TG 16:1_40:4

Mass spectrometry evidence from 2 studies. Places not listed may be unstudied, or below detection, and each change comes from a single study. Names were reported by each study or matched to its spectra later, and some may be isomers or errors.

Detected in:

  liver (Mus musculus) | 1 study
  liver tumor (Mus musculus) | 1 study

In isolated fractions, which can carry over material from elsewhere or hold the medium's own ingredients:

  SH-SY5Y cells, endolysosomes (Homo sapiens) | 1 study

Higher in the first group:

  high fat diet vs control diet, both PBS injected, in liver of adult male C57BL/6N mice: 8.4-fold (n=4)